Vps13c, Intermembrane lipid transfer protein VPS13C in Mus musculus (entries 1 to 157 of 315)

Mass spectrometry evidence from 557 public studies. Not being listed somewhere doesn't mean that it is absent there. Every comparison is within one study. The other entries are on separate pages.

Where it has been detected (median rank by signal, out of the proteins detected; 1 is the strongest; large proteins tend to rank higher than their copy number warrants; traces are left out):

• N9 microglia [rank 21 of 6300 (1 study)]
• femur [rank 160 of 6200 (1 study)]
• pelvis [rank 170 of 6100 (1 study)]
• MH22a cells [rank 170 of 6300 (1 study)]
• forearm bone [rank 180 of 6400 (1 study)]
• cortical astrocytes [rank 260 of 6500 (1 study)]
• B16-F10 cells [rank 290 of 7400 (1 study)]
• reticulocytes [rank 160 of 2000 (1 study)]
• calvaria [rank 240 of 4600 (1 study)]
• alveolar macrophages [rank 260 of 4000 (1 study)]
• thalamus [rank 380 of 8800 (1 study)]
• NSC-34 cells [rank 330 of 6300 (1 study)]
• liver sinusoidal endothelial cells [rank 400 of 6500 (1 study)]
• diaphragm [rank 420 of 6100 (1 study)]
• colon epithelium (Mus musculus with Citrobacter rodentium) [rank 430 of 6300 (1 study)]
• gastric epithelial cells [rank 380 of 4400 (1 study)]
• forebrain [rank 500 of 7600 (1 study)]
• liver endothelial cells [rank 390 of 4100 (1 study)]
• preosteoclasts [rank 460 of 5600 (1 study)]
• cardiomyocytes [rank 520 of 5500 (3 studies, 370 to 1700)]
• gonadal adipose tissue [rank 580 of 6400 (1 study)]
• B16 cells [rank 580 of 5600 (1 study)]
• pancreas [rank 670 of 7000 (3 studies, 220 to 1700)]
• lacrimal gland [rank 320 of 1500 (1 study)]
• immortalized macrophages [rank 680 of 4900 (1 study)]
• blood myeloid cells [rank 790 of 6000 (1 study)]
• AML cells [rank 760 of 5600 (1 study)]
• brown adipose tissue [rank 690 of 4300 (11 studies, middle half 210 to 930)]
• spermatogonia [rank 720 of 4600 (1 study)]
• distal colon [rank 860 of 6000 (1 study)]
• adipose tissue [rank 910 of 6500 (1 study)]
• glomeruli [rank 1100 of 9700 (1 study)]
• prefrontal cortex [rank 850 of 5600 (4 studies, 250 to 1100)]
• podocytes [rank 850 of 5500 (2 studies, 120 to 1600)]
• pancreatic islets [rank 900 of 5900 (5 studies, 880 to 1700)]
• ML-1 cells [rank 990 of 7000 (1 study)]
• peritoneal exudate cells [rank 850 of 4700 (1 study)]
• heart left ventricle [rank 840 of 4600 (4 studies, 280 to 1400)]
• tendon [rank 710 of 3000 (2 studies, 300 to 1100)]
• lung fibroblasts [rank 1100 of 7100 (1 study)]
• BV-2 cells [rank 1000 of 6000 (5 studies, 840 to 1700)]
• peritoneal mast cells [rank 930 of 4700 (1 study)]
• dorsal root ganglion macrophages [rank 600 of 1900 (1 study)]
• proximal colon [rank 1100 of 5900 (1 study)]
• colon epithelial cells [rank 1100 of 5800 (4 studies, 120 to 1700)]
• epididymal white adipose tissue [rank 990 of 4800 (5 studies, 260 to 1200)]
• RAW264.7 cells [rank 1000 of 4900 (5 studies, 170 to 1300)]
• ovary [rank 1300 of 6900 (2 studies, 1200 to 1300)]
• IMG microglial cells [rank 1400 of 7700 (2 studies, 760 to 2000)]
• subcutaneous white adipose tissue [rank 1200 of 6100 (3 studies, 680 to 1400)]
• cortical GFP-negative cells [rank 990 of 3900 (2 studies, 670 to 1300)]
• bEnd.3 cells [rank 1200 of 5300 (2 studies, 930 to 1400)]
• cancer-associated fibroblasts [rank 1200 of 5500 (1 study)]
• MIN6 cells [rank 1200 of 5600 (2 studies, 1000 to 1400)]
• large intestine [rank 1400 of 7300 (1 study)]
• J774A.1 cells [rank 1300 of 5900 (1 study)]
• fetal liver HSPCs [rank 1000 of 3800 (1 study)]
• gonadal white adipocytes [rank 1500 of 7600 (1 study)]
• muscle-tendon junction [rank 1000 of 3400 (1 study)]
• bone marrow monocytes [rank 1100 of 4100 (1 study)]
• Ba/F3 cells [rank 1200 of 4900 (3 studies, 830 to 1700)]
• LLC cells [rank 1300 of 5500 (1 study)]
• mammary xenograft tumor (Homo sapiens with Mus musculus) [rank 1600 of 8100 (1 study)]
• bone marrow-derived macrophages [rank 1100 of 3600 (13 studies, middle half 520 to 1500)]
• back skin dermis [rank 810 of 1900 (1 study)]
• glomerular endothelial cells [rank 1200 of 4000 (1 study)]
• ear dermis [rank 840 of 2000 (1 study)]
• subcutaneous adipose tissue [rank 1500 of 6200 (2 studies, 1400 to 1600)]
• gonadal white adipose tissue [rank 610 of 1000 (1 study)]
• brain [rank 1400 of 5400 (37 studies, middle half 530 to 1800)]
• brain endothelial cells [rank 1500 of 6400 (2 studies, 1100 to 1900)]
• lung tumor [rank 1400 of 5000 (2 studies, 1200 to 1600)]
• medial prefrontal cortex [rank 960 of 2400 (1 study)]
• lung [rank 1500 of 5700 (18 studies, middle half 920 to 2200)]
• macrophages [rank 1500 of 5500 (2 studies, 1400 to 1500)]
• spleen [rank 1700 of 7000 (10 studies, middle half 1100 to 3200)]
• RAW264.7 cells (Mus musculus with Streptococcus suis) [rank 1100 of 2800 (1 study)]
• left atrium [rank 1500 of 5300 (2 studies, 950 to 2000)]
• kidney glomerulus [rank 1900 of 8800 (1 study)]
• right atrium [rank 1500 of 5500 (2 studies, 1000 to 2000)]
• stomach [rank 1800 of 7700 (3 studies, 860 to 3900)]
• heart [rank 1300 of 4300 (24 studies, middle half 730 to 1900)]
• quadriceps muscle [rank 1400 of 4700 (2 studies, 790 to 2100)]
• reprogrammed hepatocytes [rank 1300 of 3800 (1 study)]
• blood progenitor cells [rank 1900 of 8300 (1 study)]
• embryo head [rank 1800 of 7400 (1 study)]
• bone marrow [rank 1900 of 7600 (2 studies, 890 to 2900)]
• hippocampus [rank 1400 of 4400 (36 studies, middle half 920 to 1900)]
• blood basophils [rank 1300 of 3700 (1 study)]
• liver [rank 1600 of 5200 (73 studies, middle half 1100 to 2300)]
• sublingual gland [rank 1400 of 3900 (1 study)]
• Hoxb8-derived macrophages [rank 1600 of 5100 (2 studies)]
• corpus callosum [rank 1600 of 5100 (2 studies, 790 to 2400)]
• alveolar type 2 cells [rank 1400 of 3700 (1 study)]
• ileum [rank 1800 of 6100 (1 study)]
• striatum [rank 1700 of 5700 (7 studies, 170 to 2500)]
• peritoneal macrophages [rank 1900 of 6800 (1 study)]
• lineage-negative bone marrow cells [rank 1500 of 4000 (1 study)]
• C2C12 myotubes [rank 1700 of 5300 (2 studies, 520 to 2900)]
• bone marrow-derived dendritic cells (Mus musculus with Murine coronavirus) [rank 1200 of 2600 (1 study)]
• mini-oocytes [rank 1800 of 6000 (1 study)]
• cerebral cortex [rank 1900 of 6300 (11 studies, middle half 850 to 2600)]
• muscle [rank 1400 of 3500 (2 studies, 980 to 1900)]
• hepatocytes [rank 1900 of 6600 (3 studies, 690 to 4400)]
• midbrain [rank 1700 of 5100 (1 study)]
• embryonic fibroblasts [rank 2000 of 6800 (13 studies, middle half 1300 to 3000)]
• B cells [rank 2000 of 6800 (2 studies, 970 to 3000)]
• lymph node T cells [rank 2000 of 7000 (1 study)]
• bone marrow neutrophils [rank 1600 of 4200 (1 study)]
• pericytes [rank 1700 of 5000 (1 study)]
• cultured hippocampal neurons [rank 1700 of 4400 (1 study)]
• Paneth cells (Mus musculus with Salmonella enterica) [rank 1700 of 4600 (1 study)]
• C2C12 cells [rank 2000 of 6100 (2 studies, 1700 to 2200)]
• thymus [rank 2200 of 7800 (3 studies, 2000 to 3900)]
• testis [rank 2100 of 6600 (6 studies, 88 to 4500)]
• immortalized bone marrow-derived macrophages [rank 1700 of 4400 (5 studies, 880 to 2400)]
• bone marrow inflammatory monocytes [rank 2100 of 6700 (1 study)]
• Paneth cells [rank 1800 of 4600 (1 study)]
• visceral adipose tissue [rank 2100 of 6300 (2 studies, 2000 to 2100)]
• cerebellum [rank 2000 of 6000 (7 studies, 670 to 3600)]
• pancreatic cancer cells [rank 2200 of 7100 (1 study)]
• primary neurons [rank 2500 of 9200 (1 study)]
• submandibular gland [rank 1600 of 3900 (1 study)]
• fibroblasts [rank 2100 of 6400 (2 studies, 1100 to 3100)]
• cultured microglia [rank 2200 of 7000 (1 study)]
• mesangial cells [rank 1600 of 3500 (1 study)]
• LM3 cells [rank 2100 of 5800 (1 study)]
• lung neutrophils [rank 1700 of 4000 (2 studies, 1600 to 1900)]
• E0771 cells [rank 2100 of 6000 (1 study)]
• spinal cord macrophages [rank 2500 of 8400 (1 study)]
• posterior presomitic mesoderm [rank 2400 of 7400 (1 study)]
• monocytic MDSCs [rank 1200 of 1900 (1 study)]
• hypothalamus [rank 2200 of 6200 (6 studies, 1300 to 2400)]
• BMA3.1A7 cells [rank 2100 of 5500 (1 study)]
• naive CD8+ T cells [rank 1900 of 4700 (2 studies, 1900 to 2000)]
• Pfa1 cells [rank 1800 of 4100 (1 study)]
• skeletal muscle [rank 1700 of 3600 (13 studies, middle half 1300 to 2500)]
• T cells [rank 2200 of 6100 (3 studies, 1300 to 4800)]
• frontal cortex [rank 2100 of 5400 (2 studies, 1700 to 2600)]
• spleen B cells [rank 2200 of 5900 (2 studies, 1800 to 2600)]
• γδT17 cells [rank 2200 of 6100 (1 study)]
• naive CD4+ T cells [rank 1900 of 4200 (2 studies, 1500 to 2300)]
• colon (Mus musculus with Citrobacter rodentium) [rank 2000 of 4700 (1 study)]
• right ventricle [rank 2000 of 4900 (3 studies, 1200 to 2700)]
• intestinal epithelial cells [rank 2500 of 7300 (1 study)]
• olfactory bulb [rank 1800 of 3600 (3 studies, 1200 to 2300)]
• activated B cells [rank 2600 of 7800 (2 studies, 2100 to 3100)]
• Y1 cells [rank 1700 of 3400 (1 study)]
• bone marrow-derived dendritic cells [rank 1600 of 2900 (2 studies, 1100 to 2100)]
• kidney [rank 2300 of 5800 (20 studies, middle half 1000 to 3100)]
• ventral tegmental area [rank 1700 of 3200 (1 study)]
• 3T3-L1 adipocytes [rank 1400 of 2200 (1 study)]
• soleus muscle [rank 2100 of 4900 (4 studies, 900 to 2700)]
• pulmonary artery smooth muscle cells [rank 1400 of 2200 (1 study)]
• left ventricle [rank 2200 of 4900 (4 studies, 1300 to 2600)]
• spinal cord stem cell cultures [rank 2200 of 4900 (1 study)]
• spinal cord [rank 1800 of 3400 (4 studies, 580 to 2300)]